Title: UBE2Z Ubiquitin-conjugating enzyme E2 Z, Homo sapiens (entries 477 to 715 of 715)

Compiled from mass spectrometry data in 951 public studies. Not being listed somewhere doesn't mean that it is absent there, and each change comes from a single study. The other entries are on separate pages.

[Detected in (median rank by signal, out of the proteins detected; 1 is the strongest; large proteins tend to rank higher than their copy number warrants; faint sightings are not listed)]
- BT-20 cells  #2900 of 6000 (2 studies, 2000 to 3800)
- esophagus  #2900 of 6000 (1 study)
- T cells  #2400 of 4000 (3 studies, 1500 to 3400)
- pericytes  #3100 of 6500 (1 study)
- MD55A3 cells  #3300 of 7700 (1 study)
- OVCAR-3 cells  #3600 of 8700 (2 studies, 2300 to 4800)
- NCI-H1568 cells  #3200 of 7200 (1 study)
- organotypic epidermis  #3100 of 6700 (1 study)
- SQ20B cells  #2200 of 3200 (1 study)
- Expi293F cells  #2200 of 3400 (1 study)
- HL-60 cells  #2900 of 5500 (4 studies, 1700 to 3400)
- KG-1a cells  #3000 of 6000 (1 study)
- AML cells  #3000 of 6000 (3 studies, 2400 to 4100)
- pancreatic stroma  #2800 of 5300 (1 study)
- 293T cells (Homo sapiens with Severe acute respiratory syndrome coronavirus 2)  #3400 of 7600 (1 study)
- ME-1 cells  #2900 of 5800 (1 study)
- WaGa cells (Homo sapiens with Merkel cell polyomavirus)  #2400 of 4000 (1 study)
- HAP1 cells  #3300 of 7100 (10 studies, middle half 2700 to 3600)
- SK-N-BE(2)-C cells  #2700 of 4700 (1 study)
- heart  #2600 of 4400 (1 study)
- UT-7 cells  #3000 of 5900 (1 study)
- skin-derived mast cells  #2500 of 4100 (1 study)
- parietal cortex  #2400 of 3700 (1 study)
- low-grade serous ovarian carcinoma cell lines  #2900 of 5500 (1 study)
- colon mucosa  #2700 of 4600 (2 studies, 2400 to 2900)
- blood platelets  #2500 of 4100 (1 study)
- GP2d cells  #3100 of 6200 (1 study)
- A549 cells (Homo sapiens with Human adenovirus C serotype 5)  #3000 of 5600 (1 study)
- EOL-1 cells  #3000 of 5900 (1 study)
- 293T cells  #3500 of 7600 (1 study)
- neural progenitor cells  #3400 of 7300 (3 studies, 2600 to 3500)
- kidney organoids  #2600 of 4200 (1 study)
- breast  #3200 of 6600 (2 studies, 2400 to 4100)
- ML-2 cells  #3100 of 5800 (1 study)
- C3A cells  #2400 of 3400 (1 study)
- SKM-1 cells  #3100 of 6000 (1 study)
- H4 neuroglioma cells  #2400 of 3500 (1 study)
- OMM2.5 cells  #2300 of 3400 (1 study)
- skeletal muscle myotubes  #2400 of 3600 (1 study)
- LM2 cells  #3500 of 7400 (1 study)
- intermediate monocytes  #2600 of 4100 (1 study)
- tonsil  #2900 of 5000 (1 study)
- metastatic pancreatic ductal adenocarcinoma tumor  #3400 of 7000 (1 study)
- KBM-7 cells  #3600 of 7500 (1 study)
- LOUCY cells  #2500 of 3600 (1 study)
- KG-1 cells  #3200 of 6000 (1 study)
- 1BR3-hTERT cells  #3500 of 7400 (1 study)
- occipital artery  #2700 of 4200 (1 study)
- premotor cortex  #2500 of 3700 (1 study)
- occipital cortex  #2600 of 3800 (1 study)
- temporal lobe  #2500 of 3800 (1 study)
- iPSC-derived retinal pigment epithelium  #3600 of 7600 (1 study)
- nasal mucosa  #2600 of 4000 (1 study)
- SiHa cells (Homo sapiens with Human papillomavirus type 16)  #2600 of 3900 (1 study)
- PL-21 cells  #3200 of 5700 (1 study)
- Jurkat cells  #3600 of 7500 (9 studies, middle half 3300 to 3800)
- iPSC-derived cardiac cells  #3500 of 6800 (1 study)
- left atrium  #3100 of 5300 (1 study)
- pancreatic islets  #3200 of 5800 (2 studies, 2600 to 3900)
- LM3 cells  #3100 of 5300 (1 study)
- lung tumor  #2900 of 4700 (5 studies, 2000 to 3900)
- U1 cells (Homo sapiens with Human immunodeficiency virus 1)  #3400 of 6400 (1 study)
- NB4 cells  #3000 of 4900 (2 studies, 2700 to 3300)
- ERα-CALUX cells  #2900 of 4700 (1 study)
- intestinal epithelial cell monolayers  #3200 of 5500 (1 study)
- kidney tubulointerstitium  #3500 of 6800 (1 study)
- U-937 cells  #3400 of 6400 (3 studies, 3400 to 3600)
- PLB-985 cells  #3300 of 5900 (1 study)
- neutrophils  #3000 of 5000 (1 study)
- GSC456 glioblastoma stem cells  #3600 of 7000 (1 study)
- MOLM-13 cells  #3300 of 5800 (3 studies, 1700 to 3800)
- colon organoids  #3800 of 7500 (1 study)
- MDA-MB-231-LM2 cells  #3300 of 5600 (1 study)
- MUTZ-3 cells  #2800 of 4200 (1 study)
- SCaBER cells  #3200 of 5400 (1 study)
- DAOY cells  #3700 of 7000 (1 study)
- Hs 578T cells  #3400 of 5800 (1 study)
- HEL92.1.7 cells  #3400 of 5800 (1 study)
- AMO-1 cells  #3200 of 5300 (1 study)
- bronchoalveolar lavage fluid  #3000 of 4600 (1 study)
- IMR-90 cells  #3900 of 7500 (1 study)
- JeKo-1 cells  #3400 of 5500 (1 study)
- subcutaneous adipose tissue  #3100 of 4800 (2 studies, 2600 to 3700)
- KMS-34 cells  #3100 of 4700 (1 study)
- prefrontal cortex  #4200 of 8500 (1 study)
- urinary bladder  #3100 of 4600 (1 study)
- NT2-D1 cells  #3200 of 5000 (1 study)
- iPSC-derived midbrain progenitor cells  #3700 of 6700 (1 study)
- iPSC-derived neural cells  #4200 of 8300 (1 study)
- colon goblet cells  #3800 of 6800 (1 study)
- kidney cortex  #3600 of 6200 (1 study)
- OCI-AML5 cells  #3500 of 5900 (1 study)
- liver  #3300 of 5000 (8 studies, middle half 3100 to 3400)
- MOLT-4 cells  #3600 of 6100 (1 study)
- KM12 cells  #3400 of 5500 (2 studies, 2800 to 4100)
- pancreatic neuroendocrine neoplasm  #3900 of 7000 (1 study)
- iPSC-derived microglia  #3800 of 6700 (2 studies, 3200 to 4500)
- astrocytes (Homo sapiens with Severe acute respiratory syndrome coronavirus 2)  #3600 of 5600 (1 study)
- THP-1 macrophages (Homo sapiens with Vaccinia virus)  #4100 of 7200 (1 study)
- Huh7 cells (Homo sapiens with SARS coronavirus)  #3900 of 6500 (1 study)
- RC-K8 cells  #4300 of 7800 (1 study)
- T-ALL cells  #4300 of 7500 (1 study)
- iPSC-derived neuronal cells  #4300 of 7600 (1 study)
- NCI-H929 cells  #4600 of 8500 (1 study)
- TT cells  #4500 of 8100 (1 study)
- granulosa cells  #3800 of 5700 (1 study)
- astrocytes (Homo sapiens with Human immunodeficiency virus 1 with Severe acute respiratory syndrome coronavirus 2)  #3800 of 5600 (1 study)
- peripheral blood leukemia cells  #3800 of 5700 (2 studies, 3800 to 3900)
- pelvis  #3800 of 5400 (1 study)
- blastocyst  #3900 of 5800 (1 study)
- MAST109 cells  #4800 of 8700 (1 study)
- soleus muscle  #3900 of 5800 (1 study)
- KCNR cells  #5100 of 8700 (1 study)
- SEM cells  #4900 of 8100 (1 study)
- LNCaP AI cells  #4600 of 6700 (1 study)
- cultured breast cell line  #4800 of 6900 (1 study)
- Huh7 cells (Homo sapiens with MERS coronavirus)  #4800 of 6900 (1 study)
- Mast97 cells  #5400 of 8700 (1 study)
- OV231 cells  #4900 of 7200 (1 study)
- COR-L24 cells  #5600 of 8500 (1 study)
- Flp-In T-REx 293 cells  #5800 of 8300 (1 study)

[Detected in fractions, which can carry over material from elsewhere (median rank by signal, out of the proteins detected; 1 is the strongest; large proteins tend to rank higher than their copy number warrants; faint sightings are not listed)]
- Man-13 embryonic stem cells, culture medium  #250 of 2300 (1 study)
- PC-3 cells, extracellular vesicles  #350 of 3600 (1 study)
- bone marrow mesenchymal stromal cells, culture medium  #270 of 1900 (1 study)
- stem cells from human exfoliated deciduous teeth, culture medium  #300 of 2100 (1 study)
- MCF7 cells, extracellular vesicles  #430 of 2600 (1 study)
- dental pulp stem cells, culture medium  #460 of 2300 (1 study)
- fibroblasts, cytosol (Homo sapiens with Murine respirovirus)  #850 of 5900 (1 study)
- fibroblasts, cytosol  #950 of 6100 (1 study)
- engineered vascular tissue, ECM-enriched extract (guanidine)  #1300 of 7800 (1 study)
- engineered vascular tissue, soluble extract  #1400 of 8100 (1 study)
- iPSC-derived motor neurons, synaptosomes  #970 of 3300 (1 study)
- MDA-MB-231 cells, nucleus  #1200 of 4600 (1 study)
- MDA-MB-231 cells, cytosol  #1200 of 4200 (1 study)
- neuroblastoma xenograft, plasma membrane  #1200 of 4200 (1 study)
- foreskin fibroblasts, cytoplasm  #1500 of 5900 (1 study)
- HEK293F cells, cytoplasm  #1500 of 5700 (1 study)

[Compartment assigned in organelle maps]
- cytosol  U2OS cells, NCI-H727 cells, Flp-In 293 cells, SGBS preadipocytes, iNeurons, iPSC-CMs, A549 cells

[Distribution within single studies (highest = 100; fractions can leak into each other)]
- MCF7 cells 100, LCC2 cells 71, HCC1569 cells 56, HCC1954 cells 54, down to SK-BR-3 cells 45
- HCC1419 cells 100, MCF7 cells 58, HCC1143 cells 46, T47D cells 43, down to CAL-51 cells 35
- Kasumi-1 cells 100, Mono-Mac-6 cells 92, SD-1 cells 85, OCI-AML3 cells 81, down to OCI-AML5 cells 39
- SK-N-AS cells 100, CAL-33 cells 92, HEK293T cells 60, Jurkat cells 28
- HCT116 cells 100, U2OS cells 93, RPE1 cells 79, HEK293T cells 45
- HLE cells 100, HLF cells 84, SNU-387 cells 81, PLC/PRF/5 cells 61, down to Hep3B cells 25
- MCF7 cells 100, A431 cells 49, LPS141 cells 48, SK-MEL-2 cells 41, down to Jurkat cells 11
- HPAC cells 100, PANC-1 cells 92, MIA PaCa-2 cells 92, Panc 10.05 cells 68, down to AsPC-1 cells 32
- MCF7 cells 100, U2OS cells 76, HepG2 cells 73, GAMG cells 71, down to Jurkat cells 5
- HLE cells 100, HLF cells 83, SNU-387 cells 80, PH5CH-LTm cells 70, down to Hep3B cells 25
- SK-OV-3 cells 100, CaOV3 cells 91, NIH:OVCAR-3 cells 81, JHOC-5 cells 73, down to A2780 cells 42
- fractions of neural stem cells: cytosol 100, whole 93, nucleus 24
- MDA-MB-231 cells 100, BT-549 cells 52, MCF10A cells 49

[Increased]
- SARS-CoV-2 infection (24 h) vs mock — human Calu-3 cells — 1.4-fold (n=3)
- 48 h after BCR stimulation vs before stimulation — primary chronic lymphocytic leukemia B cells from peripheral blood of patients, cultured ex vivo — 1.5-fold (n=6)
- cortical organoids (IDMA medium) vs undifferentiated iPSCs — 10-week cortical organoids differentiated from human induced pluripotent stem cells vs human induced pluripotent stem cells (UCLiOO017-A-1 line) — 3-fold (n=3)
- cortical organoids (BrainPhys medium) vs undifferentiated iPSCs — 10-week cortical organoids differentiated from human induced pluripotent stem cells vs human induced pluripotent stem cells (UCLiOO017-A-1 line) — 2-fold (n=3)
- LIN28B siRNA vs non-targeting control siRNA — human Daoy medulloblastoma cells — 1.5-fold (n=3)
- 120 days of differentiation vs undifferentiated stem cells — human neocortex-derived neuroepithelial stem cell cultures — 4-fold (n=2)
- ADAM12S overexpression vs ZsGreen control — human H1688 small cell lung cancer cells stably expressing ZsGreen — 2.3-fold (n=3)
- MG132 vs DMSO in complete medium — human HEK293T cells — 1.6-fold (n=4)
- MG132 vs DMSO in cysteine-free medium — human HEK293T cells — 2.3-fold (n=4)
- ATG12 knockout vs wild type — day-12 induced neurons derived from human H9 embryonic stem cells — 1.6-fold (n=3)
- day 40 neurons vs undifferentiated iPSCs — human iPSC-derived NGN2-induced glial-free excitatory neurons (igNeurons) differentiated from iPSCs — 1.7-fold (n=3)
- IFNγ plus LPS (48 h) vs untreated — macrophages differentiated from human induced pluripotent stem cells — 2.2-fold (n=3)
- IFNγ plus LPS vs IL-4 (48 h) — macrophages differentiated from human induced pluripotent stem cells — 2-fold (n=3)
- hepatocellular carcinoma tumor vs adjacent non-tumor tissue — liver tissue from patients with hepatocellular carcinoma — 1.7-fold (n=124)
- hepatocellular carcinoma tumor vs matched adjacent non-tumor tissue — liver tissue of hepatocellular carcinoma patients — 2-fold (n=8)
- lymphocyte-rich hepatocellular carcinoma vs adjacent normal tissue — formalin-fixed paraffin-embedded liver tissue from patients with hepatocellular carcinoma — 1.6-fold (n=13)
- day 15 of differentiation vs day 0, wild type — human LUHMES cells differentiated towards neurons in culture — 2.7-fold (n=3)
- TGF-β1 (10 days) vs untreated — human MCF10A cells — 1.6-fold (n=2)
- MDA-MB-231 triple-negative breast cancer cells vs non-tumorigenic MCF-10A cells — human MDA-MB-231 breast cancer cells vs human MCF-10A breast epithelial cells — 2.1-fold (n=9)
- day 10 vs day 1 of differentiation, without IGF1 — primary human myotubes differentiated in culture from skeletal muscle myoblasts in serum-free medium — 2-fold (n=4)
- pancreatic ductal adenocarcinoma vs normal — formalin-fixed paraffin-embedded pancreas tissue from people — 1.9-fold (n=9)
- PC3 prostate cancer cells vs benign RWPE-1 cells, both in MEM — human PC3 prostate cancer cells vs human RWPE-1 benign prostate epithelial cells — 3.6-fold (n=3)
- 10 µM TBBPA vs DMSO (8 days) — in vitro differentiated human SGBS adipocytes — 1.8-fold (n=4)
- heterozygous USP7 knockout vs wild type, undifferentiated — human SH-SY5Y neuroblastoma cells — 2.4-fold (n=3)
- differentiated vs undifferentiated, wild type — human SH-SY5Y neuroblastoma cells — 3.1-fold (n=3)
- LPS + IFNγ (48 h) vs PBS control — PMA-differentiated human THP-1 macrophages — 4.5-fold (n=4)
- reconditioning with whole blood vs decellularized — tissue-engineered human veins — 1.6-fold (n=15)
- 100 mM ethanol for 48 h vs untreated — human VL-17A cells (HepG2 derivative overexpressing alcohol dehydrogenase and CYP2E1) — 1.6-fold (n=5)

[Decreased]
- EBV infection (4 days) vs uninfected — primary B cells isolated from human peripheral blood and cultured — 1.3-fold (n=3)
- EBV infection (7 days) vs uninfected — primary B cells isolated from human peripheral blood and cultured — 1.4-fold (n=3)
- EBV infection (14 days) vs uninfected — primary B cells isolated from human peripheral blood and cultured — 1.4-fold (n=3)
- EBV infection (28 days) vs uninfected — primary B cells isolated from human peripheral blood and cultured — 1.3-fold (n=3)
- adipogenic differentiation (14 days) vs undifferentiated — human bone marrow-derived mesenchymal stromal cells expanded in culture — 2.1-fold (n=5)
- bone marrow (immature) reticulocytes vs circulating reticulocytes — human bone marrow reticulocytes vs human circulating reticulocytes isolated from peripheral blood — 3.8-fold (n=4)
- DZNep vs vehicle, SARS-CoV-2 infected — primary normal human bronchial epithelial cells (NHBE) grown in culture — 1.5-fold (n=6)
- doxycycline-induced EWSR1-ERG knockdown vs untreated — human CHLA-25 Ewing sarcoma cells with doxycycline-inducible EWSR1-ERG shRNA — 1.8-fold (n=3)
- rosiglitazone vs solvent control — adipocytes differentiated in culture from stromal vascular fraction cells of human subcutaneous adipose tissue — 1.6-fold (n=7)
- doxycycline-induced EWSR1-ERG knockdown vs untreated — human EW-3 Ewing sarcoma cells with doxycycline-inducible EWSR1-ERG shRNA — 2-fold (n=3)
- day 12 of HC3X differentiation vs day 0 undifferentiated — human induced pluripotent stem cells undergoing hepatogenic differentiation — 1.5-fold (n=4)
- day 20 of HC3X differentiation vs day 0 undifferentiated — human induced pluripotent stem cells undergoing hepatogenic differentiation — 1.7-fold (n=4)
- day 2 vs day 0 of neuronal differentiation — H9 human embryonic stem cells differentiating into induced neurons by NGN2 induction — 1.4-fold (n=2)
- day 4 vs day 0 of neuronal differentiation — H9 human embryonic stem cells differentiating into induced neurons by NGN2 induction — 1.5-fold (n=2)
- day 6 vs day 0 of neuronal differentiation — H9 human embryonic stem cells differentiating into induced neurons by NGN2 induction — 1.9-fold (n=2)
- day 8 vs day 0 of neuronal differentiation — H9 human embryonic stem cells differentiating into induced neurons by NGN2 induction — 1.7-fold (n=2); this study has 2 more such comparisons
- JC polyomavirus infection (day 14) vs mock infection — small extracellular vesicles from the supernatant of human iPSC-derived astrocytes — 1.5-fold (n=4)
- JC polyomavirus infection (day 28) vs mock infection — small extracellular vesicles from the supernatant of human iPSC-derived astrocytes — 1.7-fold (n=4)
- day 3 of neuronal differentiation vs undifferentiated iPSCs — human KOLF2.1J iPSCs differentiated into neurons in culture — 1.6-fold (n=5)
- day 7 of neuronal differentiation vs undifferentiated iPSCs — human KOLF2.1J iPSCs differentiated into neurons in culture — 1.7-fold (n=5)
- day 5 vs day 0 of doxycycline-induced NGN3 differentiation — human NGN3-inducible iPSC-derived neurons (NGN3m line) differentiated in culture — 1.7-fold (n=3)
- day 4 of differentiation vs day 0 iPSCs — human Ff-I01 iPSCs differentiated into hepatocyte-like cells in 2D culture — 1.4-fold (n=2)
- day 7 of differentiation vs day 0 iPSCs — human Ff-I01 iPSCs differentiated into hepatocyte-like cells in 2D culture — 1.7-fold (n=3)
- day 9 of differentiation vs day 0 iPSCs — human Ff-I01 iPSCs differentiated into hepatocyte-like cells in 2D culture — 1.8-fold (n=3)
- day 11 of differentiation vs day 0 iPSCs — human Ff-I01 iPSCs differentiated into hepatocyte-like cells in 2D culture — 2.1-fold (n=3); this study has 3 more such comparisons
- basal-out suspension culture vs Matrigel culture, both in differentiation medium for 6 days — human jejunal enteroids derived from adult stem cells — 1.6-fold (n=4)
- erdafitinib-resistant vs parental — human JMSU1 bladder cancer cells — 1.6-fold (n=3)
- differentiation day 3 (72 h) vs proliferating myoblasts (day -1) — immortalized human KM155C25 skeletal muscle satellite cells — 1.4-fold (n=3)
- differentiation day 4 (96 h) vs proliferating myoblasts (day -1) — immortalized human KM155C25 skeletal muscle satellite cells — 1.4-fold (n=3)
- CAF-induced MDSC vs immature dendritic cells — monocyte-derived myeloid cells from healthy human blood donors — 2.7-fold (n=3)
- IGF1 supplementation vs none, day 7 of differentiation — primary human myotubes differentiated in culture from skeletal muscle myoblasts in serum-free medium — 1.8-fold (n=4)
- IGF1 supplementation vs none, day 9 of differentiation — primary human myotubes differentiated in culture from skeletal muscle myoblasts in serum-free medium — 1.6-fold (n=4)
- IGF1 supplementation vs none, day 10 of differentiation — primary human myotubes differentiated in culture from skeletal muscle myoblasts in serum-free medium — 1.9-fold (n=4)
- 500 nM brequinar (7 days) vs DMSO — human PaTu-8902 pancreatic cancer cells — 1.3-fold (n=3)
- long-term zinc treatment vs untreated — human PC-3 prostate cancer cells — 1.7-fold (n=3)
- JNJ-64619178 plus indisulam (96 h) vs DMSO — human PSN1 pancreatic cancer cells — 1.5-fold (n=8)
- day 8 vs day 0 of neuronal induction, 3D culture — human ReNcell neural stem cells differentiated into neurons — 1.6-fold (n=2)
- day 18 vs day 0 of neuronal induction, 3D culture — human ReNcell neural stem cells differentiated into neurons — 1.7-fold (n=2)
- TA shRNA knockdown vs no knockdown, both with doxycycline for 9 days — human WaGa Merkel cell carcinoma cells — 1.8-fold (n=3)

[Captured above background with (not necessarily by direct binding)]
- nanoparticle set B enrichment vs no nanoparticles — human cerebrospinal fluid peptides in the flow-through of mixed-mode anion exchange glycopeptide enrichment — quantified only in Nanoparticle B (n=2)
- ubiquitin pull-down vs empty beads — Strep-Tactin pull-downs from human HEK293T cell lysate — quantified only in ubiquitin (n=3)
- RNF4-TULIP2 pull-down vs RNF4-TULIP2-ΔGG pull-down — Ni-NTA pull-downs of RNF4-TULIP2 constructs from human U2OS cells — quantified only in RNF4-TULIP2 (n=2)

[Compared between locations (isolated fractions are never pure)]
- density fraction 4 (endo-lysosomal-enriched EVs) vs fraction 1 (plasma membrane-enriched EVs) — extracellular vesicles isolated by density gradient from postmortem brain tissue of individuals with Alzheimer's disease — 1.8-fold lower (n=8)
- density fraction 7 (mitochondria-enriched EVs) vs fraction 4 (endo-lysosomal-enriched EVs) — extracellular vesicles isolated by density gradient from postmortem brain tissue of individuals with Alzheimer's disease — 1.9-fold lower (n=8)
- density fraction 8 vs fraction 1 — extracellular vesicles isolated by density gradient from postmortem brain tissue of individuals with Alzheimer's disease — 2.9-fold lower (n=5)
- nucleus vs cytosol, resting cells — Homo sapiens CD4+ T cells — 4.9-fold lower (n=3)
- membrane/organelle fraction vs cytosol, resting cells — Homo sapiens CD4+ T cells — 3.1-fold lower (n=3)
- cultured fibroblasts vs cultured keratinocytes — Homo sapiens — 4.2-fold higher (n=5)
- nuclear fraction vs cytoplasmic fraction — Homo sapiens HEK293F cells — 2.2-fold lower (n=4)
- hepatic stellate cells vs hepatocytes — Homo sapiens — 6-fold higher (n=3)
- HepG2 cells vs PH5CH hepatocytes — Homo sapiens — 1.6-fold lower (n=3)
- HLE cells vs PH5CH hepatocytes — Homo sapiens — 1.7-fold higher (n=3)
- KURAMOCHI vs CAOV3 cells — Homo sapiens — 1.6-fold lower (n=6)
- liver sinusoidal endothelial cells vs hepatocytes — Homo sapiens — 8.5-fold higher (n=3)
- MCF-7 vs HEK293 cells — Homo sapiens — 3-fold higher (n=3)
- nucleus vs whole cell input — human neural stem cells — 3.5-fold lower (n=4)
- nucleus vs cytosol — human neural stem cells — 4-fold lower (n=4)
- hSYN1::dTomato+ neurons vs SOX2::EGFP+ progenitors at day 40 — Homo sapiens — 1.3-fold higher (n=3)
- extracellular vesicles vs whole cell lysate — Homo sapiens trophectoderm stem cells — 1.5-fold lower (n=6)

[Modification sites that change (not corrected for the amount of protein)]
- K260 ubiquitination (GlyGly-Lys) (Q9H832): SARS-CoV-2 infection (24 h) vs mock — human A549-ACE2 cells — 1.6-fold higher (n=4)